== Zymomonas mobilis atpH (ATP synthase subunit delta) ==

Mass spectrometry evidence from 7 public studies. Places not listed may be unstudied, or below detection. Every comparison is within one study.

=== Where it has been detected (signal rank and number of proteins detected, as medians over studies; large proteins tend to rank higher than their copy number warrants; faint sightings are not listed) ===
- cultured cells: #200 of 1500 (7 studies, 66 to 860)

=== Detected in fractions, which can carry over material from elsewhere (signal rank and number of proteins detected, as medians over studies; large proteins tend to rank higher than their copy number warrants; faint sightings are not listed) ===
- cultured cells, culture medium: #280 of 1200 (1 study)

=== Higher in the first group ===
- Zymomonas mobilis ZM4 cultures grown anaerobically; 100% hydrolysate vs minimal medium: 3.9× (n=3)

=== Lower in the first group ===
- cell pellets of Zymomonas mobilis ZM4 expressing Caulobacter crescentus glycosyl hydrolase GH3; cellobiose-adapted growth vs glucose growth: 2.5× (n=3)
- cell pellets of Zymomonas mobilis ZM4 expressing Caulobacter crescentus glycosyl hydrolase GH3; sucrose-adapted growth vs glucose growth: 1.6× (n=3)
- Zymomonas mobilis ZM4 cells grown in rich medium with glucose; aerobic vs anaerobic growth, rich medium, growth phase: 2× (n=3)
- Zymomonas mobilis ZM4 cells grown in rich medium with glucose; aerobic vs anaerobic growth, rich medium, stationary phase: 2.4× (n=3)